Title: Drosophila melanogaster BEAF-32 (Boundary element associated factor) [Q94513]

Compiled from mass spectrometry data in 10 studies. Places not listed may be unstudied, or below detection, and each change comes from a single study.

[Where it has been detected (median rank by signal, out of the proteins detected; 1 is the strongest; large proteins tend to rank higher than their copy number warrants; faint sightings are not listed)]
prepupa [no. 2100 of 6900 (1 study)]
head [no. 2500 of 5800 (2 studies, 2100 to 2800)]
larva [no. 2600 of 5100 (2 studies, 2500 to 2800)]

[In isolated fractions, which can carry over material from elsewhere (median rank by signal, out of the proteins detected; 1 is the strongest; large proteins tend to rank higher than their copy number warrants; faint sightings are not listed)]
embryo, nuclear matrix [no. 75 of 1300 (1 study)]
embryo, nucleus [no. 350 of 3600 (1 study)]
Kc167 cells, nucleus [no. 560 of 3600 (1 study)]
L2-4 cells, final pellet [no. 560 of 3300 (1 study)]
L2-4 cells, chromatin [no. 970 of 3400 (1 study)]

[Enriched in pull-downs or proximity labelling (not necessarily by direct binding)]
cytosolic V5-TurboID vs lacZ without TurboID, in NeutrAvidin pull-downs of biotinylated proteins from fat body of Drosophila melanogaster larvae 6 h after wing imaginal disc ablation: quantified only in cytosolic V5-TurboID (n=3)
cytosolic V5-TurboID vs lacZ without TurboID, in NeutrAvidin pull-downs of biotinylated proteins from fat body of non-ablated Drosophila melanogaster larvae, sampled at the 0 h time point: quantified only in cytosolic V5-TurboID (n=3)
hangover-FLAG anti-FLAG IP vs untagged control anti-FLAG IP, in nuclear extracts of Drosophila S2 cells: 39× (n=3)
hangover-GFP anti-GFP IP vs untagged control anti-GFP IP, in nuclear extracts of Drosophila S2 cells: 15× (n=3)